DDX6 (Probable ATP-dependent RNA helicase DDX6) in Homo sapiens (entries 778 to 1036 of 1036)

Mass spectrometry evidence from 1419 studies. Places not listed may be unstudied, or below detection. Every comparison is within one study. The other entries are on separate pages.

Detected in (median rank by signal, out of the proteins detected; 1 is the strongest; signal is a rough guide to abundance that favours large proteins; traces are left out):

- iPSC-derived retinal pigment epithelium  no. 2300 of 7600 (1 study)
- skull  no. 1700 of 4200 (2 studies, 1700 to 1800)
- renal proximal tubular epithelial cells (Homo sapiens with BK polyomavirus)  no. 2300 of 7500 (1 study)
- small airway  no. 1400 of 2600 (1 study)
- MDA-MB-435 cells  no. 1200 of 2000 (1 study)
- intrahepatic cholangiocarcinoma cell lines  no. 1400 of 2700 (1 study)
- SGBS preadipocytes  no. 1400 of 2600 (1 study)
- occipital cortex  no. 1700 of 3800 (1 study)
- brainstem  no. 1800 of 4000 (1 study)
- BJ fibroblasts  no. 1400 of 2500 (1 study)
- colon submucosa/wall  no. 1500 of 3000 (1 study)
- proximal tubular epithelial cells  no. 2200 of 6400 (1 study)
- lung alveoli  no. 1200 of 1700 (1 study)
- perirhinal cortex  no. 2000 of 4900 (1 study)
- thyroid  no. 1300 of 1900 (3 studies, 940 to 1500)
- left atrial appendage  no. 1300 of 2200 (1 study)
- melanoma tumor  no. 1500 of 2700 (1 study)
- hepatocytes  no. 1900 of 4100 (7 studies, 1500 to 2100)
- kidney tubules  no. 2100 of 5000 (1 study)
- induced hepatocytes  no. 2300 of 5900 (1 study)
- left ventricle myocardium  no. 1500 of 2700 (1 study)
- hepatocyte spheroids  no. 1700 of 3200 (3 studies, 1300 to 1900)
- temporal lobe  no. 1800 of 3800 (1 study)
- CA1 region of hippocampus  no. 2200 of 5300 (1 study)
- sputum  no. 1500 of 2600 (1 study)
- motor cortex  no. 1600 of 3000 (1 study)
- hepatic progenitor cells  no. 1700 of 3400 (1 study)
- SEM cells  no. 2700 of 8100 (1 study)
- visceral adipose tissue  no. 1500 of 2400 (2 studies, 1400 to 1600)
- jejunal enterocytes  no. 2400 of 6200 (1 study)
- RMG-1 cells  no. 1500 of 2500 (1 study)
- olfactory mucosa  no. 1800 of 3300 (1 study)
- meninges  no. 1600 of 2800 (2 studies, 1400 to 1900)
- skull bone marrow  no. 2100 of 4300 (1 study)
- femoral artery  no. 1900 of 3600 (1 study)
- HSC-6 cells  no. 1800 of 3200 (1 study)
- skeletal muscle fibers  no. 1600 of 2400 (3 studies, 1100 to 1700)
- meningioma  no. 1500 of 2100 (1 study)
- soleus muscle  no. 2200 of 4700 (2 studies, 780 to 3600)
- intestine  no. 1600 of 2600 (1 study)
- pelvis bone marrow  no. 2400 of 5500 (1 study)
- pleura  no. 2400 of 5500 (1 study)
- tear fluid  no. 1800 of 3100 (3 studies, 1800 to 1900)
- HepaRG cells  no. 1600 of 2400 (1 study)
- prostate  no. 1700 of 2500 (3 studies, 1300 to 1900)
- sonicate fluid  no. 1800 of 2700 (1 study)
- bronchoalveolar lavage fluid  no. 2400 of 4600 (1 study)
- hippocampal graft (Homo sapiens with Mus musculus)  no. 3100 of 7600 (1 study)
- sperm  no. 2500 of 5000 (4 studies, 1300 to 2800)
- myocardium  no. 1900 of 2800 (1 study)
- vertebra bone marrow  no. 2600 of 5400 (1 study)
- right ventricle myocardium  no. 1800 of 2600 (1 study)
- SF188 cells  no. 1900 of 2800 (1 study)
- intracellular in epithelial cells (Pseudomonas aeruginosa with Homo sapiens)  no. 2400 of 4200 (1 study)
- occipital artery  no. 2500 of 4200 (1 study)
- temporal artery  no. 2800 of 4200 (1 study)
- interventricular septum  no. 3200 of 5400 (1 study)

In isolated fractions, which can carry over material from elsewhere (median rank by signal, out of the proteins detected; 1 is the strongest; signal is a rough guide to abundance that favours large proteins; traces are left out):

- iPSC-derived cardiac fibroblast matrix, decellularized extracellular matrix  no. 220 of 5700 (1 study)
- MDS-L cells, nucleus  no. 150 of 2400 (1 study)
- fibroblasts, organelles (Homo sapiens with Murine respirovirus)  no. 250 of 6700 (1 study)
- fibroblasts, organelles  no. 290 of 6700 (1 study)
- rhabdomyosarcoma cells, membranes  no. 270 of 4500 (1 study)
- HEK293F cells, sucrose cushion pellet  no. 220 of 2000 (1 study)
- THP-1 cells, culture medium  no. 240 of 2000 (1 study)
- MCF7 cells, extracellular vesicles  no. 320 of 2600 (1 study)
- kidney organoids, cellular fraction  no. 420 of 4100 (1 study)
- Huh7 cells, cytoplasm  no. 500 of 5700 (1 study)
- RPE1 cells, chromatin  no. 460 of 4600 (1 study)
- naive pluripotent stem cells, chromatin  no. 510 of 5600 (1 study)
- pancreatic cancer cell lines, cell surface  no. 430 of 3600 (1 study)
- BEAS-2B cells, nucleus  no. 460 of 3600 (1 study)
- keratinocytes, integrin adhesion complexes  no. 290 of 1500 (1 study)
- HEK293T cells, microsomes  no. 620 of 6400 (1 study)
- HEK293 cells, nucleoplasm  no. 490 of 4000 (1 study)
- engineered vascular tissue, ECM-enriched extract (guanidine)  no. 700 of 7800 (1 study)
- HEK293F cells, cytoplasm  no. 600 of 5700 (1 study)
- Jurkat cells, extracellular vesicles  no. 530 of 4100 (2 studies, 380 to 680)
- PC-3 cells, membranes  no. 560 of 4600 (1 study)
- KG-1a cells, SMA-resistant membranes  no. 430 of 2700 (1 study)
- HEK293 cells, Sarkosyl-soluble fraction  no. 490 of 3300 (1 study)
- primary NK cells, extracellular vesicles  no. 360 of 1700 (1 study)
- fetal cortex cerebroids, cellular CHAPS-soluble fraction  no. 450 of 2700 (1 study)
- fetal cortex cerebroids, soluble ECM fraction  no. 460 of 2800 (1 study)
- BLaER1 cells, chromatin  no. 610 of 4800 (1 study)
- LS1034 cells, culture medium  no. 660 of 5700 (1 study)
- fetal cortex cerebroids, insoluble extracellular matrix fraction  no. 460 of 2500 (1 study)
- Huh7 cells, culture medium  no. 360 of 1400 (1 study)
- kidney organoids, extracellular matrix  no. 580 of 3500 (1 study)
- neuroblastoma xenograft, plasma membrane  no. 650 of 4400 (1 study)
- HCT116 cells, cytoplasm  no. 540 of 3000 (2 studies, 470 to 610)
- HEK293 cells, nucleus  no. 350 of 1200 (1 study)
- iPSC-derived cortical neurons, insoluble fraction  no. 570 of 3200 (1 study)
- HUVEC, culture medium  no. 560 of 3100 (1 study)
- angular gyrus, Sarkosyl-soluble fraction  no. 640 of 4000 (1 study)
- SK-BR-3 cells, membranes  no. 500 of 2500 (1 study)
- Jurkat cells, nucleus  no. 440 of 1900 (1 study)
- U2OS cells, mitochondrial membranes  no. 610 of 3600 (1 study)
- pancreatic cancer cell lines, nucleus  no. 540 of 2800 (1 study)
- K562 cells, NP-40-soluble fraction  no. 780 of 5400 (1 study)
- HEK293 cells, mitochondria  no. 890 of 6900 (3 studies, 880 to 970)
- KBM-7 cells, chromatin  no. 620 of 3200 (1 study)
- IMR-90 cells, soluble fraction  no. 930 of 7100 (1 study)
- HEK293 cells, exported nanoparticle-condensate complexes  no. 560 of 2500 (1 study)
- MDA-MB-231 cells, nucleus  no. 760 of 4600 (1 study)
- pancreatic cancer cell lines, culture medium  no. 620 of 2900 (2 studies, 530 to 700)
- HAP1 cells, mitochondria  no. 600 of 2700 (1 study)
- LNCaP cells, extracellular vesicles  no. 710 of 3800 (1 study)
- iPSC-derived motor neurons, synaptosomes  no. 660 of 3300 (1 study)
- fibroblasts, cytosol  no. 910 of 6100 (1 study)
- engineered vascular tissue, soluble extract  no. 1100 of 8100 (1 study)
- KE-37 cells, centrosomes  no. 650 of 3000 (1 study)
- HEK293 cells, cytosol  no. 700 of 3500 (1 study)
- HEK293T cells, FUS droplets  no. 580 of 2400 (1 study)
- PNT2 cells, membranes  no. 660 of 3000 (1 study)
- foreskin fibroblasts, cytoplasm  no. 930 of 5900 (1 study)
- LAPC-4 cells, extracellular vesicles  no. 920 of 5600 (1 study)
- MOLM-14 cells, extracellular vesicles  no. 650 of 2800 (1 study)
- colorectal cancer cell lines, culture medium  no. 780 of 4100 (1 study)
- IMR-90 cells, insoluble fraction  no. 1000 of 7300 (1 study)
- WI-26 fibroblasts, culture medium  no. 570 of 2000 (1 study)
- HS-5 cells, culture medium  no. 560 of 1900 (1 study)
- U2OS cells, mitochondria  no. 590 of 2100 (1 study)
- HCT116 cells, membranes  no. 800 of 3800 (1 study)
- HCT116 cells, culture medium  no. 630 of 2400 (1 study)
- HCT116 cells, nucleus  no. 780 of 3500 (3 studies, 380 to 1300)
- lung cancer cell lines, culture medium  no. 850 of 4100 (1 study)
- cerebral cortex, microvessels  no. 1000 of 6100 (1 study)
- BEAS-2B cells, cytoplasm  no. 830 of 3800 (1 study)
- fibroblasts, cytosol (Homo sapiens with Murine respirovirus)  no. 1000 of 5900 (1 study)
- HEK293F cells, cytosol  no. 730 of 2900 (1 study)
- fibroblasts, nucleus  no. 1100 of 6600 (1 study)
- PC-3 cells, extracellular vesicles  no. 840 of 3600 (1 study)
- glioblastoma cells, mitochondria-associated membranes  no. 1200 of 7500 (1 study)
- metastatic melanoma tissue, extracellular vesicles  no. 1100 of 6000 (1 study)
- cancer-associated fibroblasts, culture medium  no. 910 of 4100 (1 study)
- fibroblasts, nucleus (Homo sapiens with Murine respirovirus)  no. 1200 of 6600 (1 study)
- NCCIT cells, membranes  no. 850 of 3400 (1 study)
- MDA-MB-231 cells, cytosol  no. 960 of 4200 (1 study)
- angular gyrus, sarkosyl-insoluble fraction  no. 1300 of 7500 (1 study)
- myoblasts, membranes  no. 840 of 3000 (1 study)
- virions (Zaire ebolavirus with Homo sapiens)  no. 880 of 3300 (1 study)
- brain white matter, myelin  no. 1000 of 4600 (1 study)
- HEK293 cells, soluble fraction  no. 1000 of 4300 (1 study)
- NCI-H358 cells in decellularized lung scaffold, extracellular matrix extract (Homo sapiens with Rattus norvegicus)  no. 860 of 3000 (1 study)
- HEK293 cells, chromatin  no. 1100 of 4500 (1 study)
- NGP cells, plasma membrane  no. 1200 of 5500 (1 study)
- foreskin fibroblasts, nucleus  no. 1100 of 4500 (1 study)
- H1299 cells, nuclear inclusions  no. 960 of 3300 (1 study)
- Huh7 cells, nucleus  no. 1100 of 4200 (1 study)
- HEK293F cells, nucleus  no. 1200 of 5100 (1 study)
- 16HBE14o- cells, microvesicles  no. 1100 of 3800 (1 study)
- colorectal cancer organoids, culture medium  no. 1100 of 3700 (1 study)
- A549 cells, early endosomes (Homo sapiens with Influenza A virus)  no. 1600 of 7400 (1 study)
- spinal cord, synaptoneurosomes  no. 1500 of 5500 (1 study)
- A549 cells, late endosomes (Homo sapiens with Influenza A virus)  no. 2000 of 7200 (1 study)

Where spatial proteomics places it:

- ribosome  SGBS adipocytes, iNeurons, CFBE41o- cells

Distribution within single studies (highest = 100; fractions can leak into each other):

- RS4;11 cells cell surface 100, REH cells cell surface 96, EBV B lymphoblastoid cells cell surface 68, KOPN-8 cells cell surface 60, down to BEL-1 cells cell surface 44
- KG-1a cells 100, SET-2 cells 99, KG-1 cells 77, UT-7 cells 71, down to ML-2 cells 32
- COR-L24 cells 100, SU.86.86 cells 67, TT cells 47, KYSE-270 cells 41
- SK-BR-3 cells membranes 100, PNT2 cells membranes 82, Caco-2 cells membranes 32
- fractions of trophectoderm stem cells: whole 100, extracellular vesicles 72, nanovesicles 37
- MCF7 cells 100, K562 cells 80, Jurkat cells 68, NCI-H1975 cells 66, down to SK-MEL-2 cells 44
- SW1990 cells 100, Panc 10.05 cells 95, HPAC cells 84, MIA PaCa-2 cells 79, down to AsPC-1 cells 47
- PANC-1 cells 100, PANC-1 and stellate cell co-culture 84
- PANC-1 cells 100, PANC-1 and stellate cell co-culture 88, pancreatic stellate cells 19
- bone marrow reticulocytes 100
- fractions of HEK293T cells: microsomes 100, whole 85, REEP5-positive ER membrane vesicles 45
- fractions of HEK293T cells: microsomes 100, whole 62, SEC61b-positive ER membrane vesicles 40
- fractions of MDA-MB-231 cells: small extracellular vesicles 100, blebbisomes 88, motile vesicles 75, large extracellular vesicles 47

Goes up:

- colon tumour vs non-tumour mucosa — extracellular vesicles isolated from the interstitium of human colon tissue — 1.8x (n=10)
- Httex1 72Q vs Httex1 16Q — urea-soluble insoluble fraction of human HEK293 cells transfected with huntingtin exon 1 constructs — 14x (n=3)
- Httex1 72Q-GFP vs GFP alone — urea-soluble insoluble fraction of human HEK293 cells transfected with huntingtin exon 1 constructs — 9.3x (n=3)
- MG132 vs DMSO in cysteine-free medium — human HEK293T cells — 1.7x (n=4)
- day 1 vs day 0 of neuronal differentiation — H9 human embryonic stem cells differentiating into induced neurons by NGN2 induction — 1.8x (n=2)
- day 2 vs day 0 of neuronal differentiation — H9 human embryonic stem cells differentiating into induced neurons by NGN2 induction — 1.5x (n=2)
- day 4 vs day 0 of neuronal differentiation — H9 human embryonic stem cells differentiating into induced neurons by NGN2 induction — 1.5x (n=2)
- day 6 vs day 0 of neuronal differentiation — H9 human embryonic stem cells differentiating into induced neurons by NGN2 induction — 1.9x (n=2)
- day 12 vs day 0 of neuronal differentiation — H9 human embryonic stem cells differentiating into induced neurons by NGN2 induction — 1.5x (n=2)
- iPSC 201B7 vs parental dermal fibroblasts — human induced pluripotent stem cells 201B7 vs human dermal fibroblasts HDF1388 in culture — 1.8x (n=3)
- JC polyomavirus infection (day 21) vs mock infection — small extracellular vesicles from the supernatant of human iPSC-derived astrocytes — 1.7x (n=4)
- JC polyomavirus infection (day 28) vs mock infection — small extracellular vesicles from the supernatant of human iPSC-derived astrocytes — 2.2x (n=4)
- chronic BRAF-inhibitor resistant vs parental, both DMSO-treated — human K029A melanoma cells — 1.4x (n=3)
- polyomavirus BK nephropathy vs stable graft function control — formalin-fixed paraffin-embedded kidney transplant biopsies from patients — 11x (n=5, technical repeats)
- lung adenocarcinoma vs matched adjacent normal lung — surgically resected lung tissue from lung adenocarcinoma patients — 2.1x (n=22)
- large cell neuroendocrine carcinoma vs adenocarcinoma — early-stage non-small cell lung cancer tumours — 1.3x (n=10)
- CPYPP (10 µM, 24 h) vs untreated — human MDA-MB-435 cells — 2x (n=2)
- pancreatoblastoma vs normal — formalin-fixed paraffin-embedded pancreas tissue from people — 1.7x (n=9)
- 5 uM brequinar (7 days) vs DMSO — human PaTu-8902 pancreatic cancer cells — 1.4x (n=3)
- 7 days after wounding vs 1 day after wounding — full-thickness skin biopsies from leg wounds of healthy older adults — 1.4x (n=14)
- abrocitinib 4 weeks vs before treatment, lesional skin — skin tape strips from adults with moderate-to-severe atopic dermatitis, abrocitinib arm — 1.5x (n=11)
- H2O2 (20 min) vs untreated — chromatin fraction of human U2OS cells — 2.1x (n=4)
- H2O2 (60 min) vs untreated — chromatin fraction of human U2OS cells — 2.3x (n=4)

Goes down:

- EBV infection (4 days) vs uninfected — primary B cells isolated from human peripheral blood and cultured — 1.5x (n=3)
- EBV infection (7 days) vs uninfected — primary B cells isolated from human peripheral blood and cultured — 1.6x (n=3)
- EBV infection (14 days) vs uninfected — primary B cells isolated from human peripheral blood and cultured — 1.5x (n=3)
- EBV infection (28 days) vs uninfected — primary B cells isolated from human peripheral blood and cultured — 1.5x (n=3)
- TWS119 (7 µmol/L) vs DMSO — chronically stimulated human primary CD8+ T cells expanded in culture — 1.6x (n=3)
- IKKα knockout vs wild type — human colorectal cancer patient-derived organoid cells — 1.6x (n=3)
- 3D bioreactor vs 2D plate culture, supermeres — conditioned medium of human DiFi colorectal cancer cells — quantified only in Supermere 2D (n=3)
- Barrett's esophagus vs normal esophagus — esophageal biopsies from humans — 1.8x (n=5)
- neoplastic parenchyma vs histologically healthy acinar parenchyma — microdissected parenchymal regions of pancreas from pancreatic ductal adenocarcinoma patients — 2.9x (n=9)
- HSV-1 infection 72 h vs 0 h — human gingival fibroblasts cultured in vitro — 1.6x (n=3)
- 5 µM FRB56 vs untreated — patient-derived GNS166 glioma stem cells cultured as adherent neural stem cell cultures — 1.6x (n=4)
- day 11 vs day 7 of culture — human hematopoietic stem cells cultured ex vivo — 1.7x (n=4)
- day 12 of hepatogenic differentiation vs day 0 undifferentiated — human induced pluripotent stem cells undergoing hepatogenic differentiation — 3.2x (n=4)
- day 12 of HC3X differentiation vs day 0 undifferentiated — human induced pluripotent stem cells undergoing hepatogenic differentiation — 4.3x (n=4)
- day 20 of HC3X differentiation vs day 0 undifferentiated — human induced pluripotent stem cells undergoing hepatogenic differentiation — 4.4x (n=4)
- CD44 siRNA knockdown vs control — human Hs578T breast cancer cells — 1.3x (n=3)
- ionizing radiation-induced senescence vs proliferating cells — human hTERT RPE-1 retinal pigment epithelial cells — 1.7x (n=4)
- poliovirus (3 h) vs mock — polysomes isolated from human Huh7 cells — 2.9x (n=3)
- poliovirus (4 h) vs mock — polysomes isolated from human Huh7 cells — 2.8x (n=3)
- day 7 vs day 0 of differentiation — human imBMEP-A immortalized bone marrow erythroid progenitor cells — 2.3x (n=8)
- induced hepatocytes vs iPSCs, both control — induced hepatocytes differentiated from human iPSCs in culture vs human induced pluripotent stem cells — 2.2x (n=5)
- Ngn2-induced neurons (18 days) vs hiPSCs — human hiPSC-derived Ngn2-induced neurons vs human hiPSCs — 1.6x (n=2)
- 9 days of differentiation vs undifferentiated iPSCs — human iPSC-derived NGN2-induced glial-free excitatory neurons (igNeurons) differentiated from iPSCs — 1.6x (n=3)
- day 40 neurons vs undifferentiated iPSCs — human iPSC-derived NGN2-induced glial-free excitatory neurons (igNeurons) differentiated from iPSCs — 1.9x (n=3)
- day 60 vs day 5 of maturation, wild type — human iPSC-derived cardiomyocytes — 1.7x (n=3)
- day 10 of neuronal differentiation vs undifferentiated iPSCs — human KOLF2.1J iPSCs differentiated into neurons in culture — 1.6x (n=5)
- day 14 of neuronal differentiation vs undifferentiated iPSCs — human KOLF2.1J iPSCs differentiated into neurons in culture — 1.5x (n=5)
- day 21 of neuronal differentiation vs undifferentiated iPSCs — human KOLF2.1J iPSCs differentiated into neurons in culture — 1.5x (n=5)
- day 3 vs day 0 of doxycycline-induced NGN3 differentiation — human NGN3-inducible iPSC-derived neurons (NGN3m line) differentiated in culture — 1.7x (n=3)
- day 5 vs day 0 of doxycycline-induced NGN3 differentiation — human NGN3-inducible iPSC-derived neurons (NGN3m line) differentiated in culture — 2.1x (n=3)
- day 4 of differentiation vs day 0 iPSCs — human Ff-I01 iPSCs differentiated into hepatocyte-like cells in 2D culture — 1.4x (n=2)
- day 7 of differentiation vs day 0 iPSCs — human Ff-I01 iPSCs differentiated into hepatocyte-like cells in 2D culture — 2.2x (n=3)
- day 9 of differentiation vs day 0 iPSCs — human Ff-I01 iPSCs differentiated into hepatocyte-like cells in 2D culture — 2.1x (n=3)
- day 11 of differentiation vs day 0 iPSCs — human Ff-I01 iPSCs differentiated into hepatocyte-like cells in 2D culture — 2.1x (n=3); this study has 3 more such comparisons
- palbociclib (7 days) vs DMSO, in serum-containing medium — human MDA-MB-231 breast cancer cells — 1.4x (n=2)
- day 59 duct-like organoids vs day 13 pancreatic progenitors — pancreatic cells differentiated in vitro from human embryonic stem cell line HUES8 — 1.3x (n=3)
- ZNF217 knockout vs wild type — human RC-K8 lymphoma cell clones — 1.4x (n=4)
- day 18 vs day 0 of neuronal induction, 2D culture — human ReNcell neural stem cells differentiated into neurons — 1.5x (n=2)
- U266 EVs vs MM.1s EVs — extracellular vesicles from human U266 multiple myeloma cells vs extracellular vesicles from human MM.1s multiple myeloma cells — 3.3x (n=3)
- aging vs control — human WI-38 fibroblast cells — 1.6x

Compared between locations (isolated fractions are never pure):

- nucleus vs cytoplasm in mock-infected cells — Homo sapiens cultured cells — 1.5x higher (n=4)
- supermeres vs extracellular vesicle pellet, 3D culture — conditioned medium of human DiFi colorectal cancer cells — quantified only in EV pellet 3D (n=3)
- fibroblastic foci vs IPF alveoli — laser-capture microdissected formalin-fixed lung tissue from humans — 2.3x lower (n=12)
- nuclear fraction vs cytoplasmic fraction — Homo sapiens HEK293F cells — 2.1x lower (n=4)
- microsomes vs cell lysate — human HEK293T cells expressing cleavable epitope-tagged SEC61b — 1.5x higher (n=3)
- HT-29 cells vs iPSCs — Homo sapiens — 1.3x lower (n=3)
- HUVECs vs iPSCs — Homo sapiens — 1.6x lower (n=3)
- hiPS cells vs HEK293 cells, both carrying inducible KRAB-dCas9 — Homo sapiens — 1.8x higher (n=3)
- neurites vs somata, wild-type ZNF804A — Homo sapiens iPSC-derived cortical neurons — 1.5x lower (n=5)
- liver sinusoidal endothelial cells vs hepatocytes — Homo sapiens — 2.1x higher (n=3)
- low-density vs normal-density neutrophils, both from G-CSF-treated donors — Homo sapiens — 1.6x higher (n=6)
- monocytes vs CD8+ T cells — Homo sapiens — 2x lower (n=4)
- nucleus vs cytosol — human neural stem cells — 1.7x lower (n=4)
- hSYN1::dTomato+ neurons vs SOX2::EGFP+ progenitors at day 40 — Homo sapiens — 1.3x higher (n=3)
- hSYN1::dTomato+ neurons vs SOX2::EGFP+ progenitors at day 120 — Homo sapiens — 1.3x higher (n=3)
- stroma vs tumor epithelium — Homo sapiens — 1.6x lower (n=15)
- PC3 vs 22RV1 cells, both vehicle controls in full medium — Homo sapiens — 2.1x higher (n=2)
- SCC-25 cells vs HSC-6 cells — Homo sapiens — 1.7x higher (n=3)
- small extracellular vesicles vs cell lysate — human SW480 colorectal cancer cells — 5.2x lower (n=3)
- large extracellular vesicles vs cell lysate — human SW480 colorectal cancer cells — 4.4x lower (n=3)
- small membrane-bound remnants vs cell lysate — human SW480 colorectal cancer cells — 1.6x lower (n=3)
- small extracellular vesicles vs cell lysate — human SW620 colorectal cancer cells — 7x lower (n=3)
- large extracellular vesicles vs cell lysate — human SW620 colorectal cancer cells — 6.4x lower (n=3)
- small membrane-bound remnants vs cell lysate — human SW620 colorectal cancer cells — 1.9x lower (n=3)
- extruded nanovesicles vs whole cell lysate — Homo sapiens trophectoderm stem cells — 3.2x lower (n=5)

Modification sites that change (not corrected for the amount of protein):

- S462 phosphorylation (P26196): DYRK1A(WT)-SFB overexpression vs parental — human RPE-1 retinal pigment epithelial cells — 1.5x higher (n=4)
- S462 phosphorylation (P26196): kinase-dead DYRK1A(K188R)-SFB vs wild-type DYRK1A-SFB overexpression — human RPE-1 retinal pigment epithelial cells — 1.7x lower (n=4)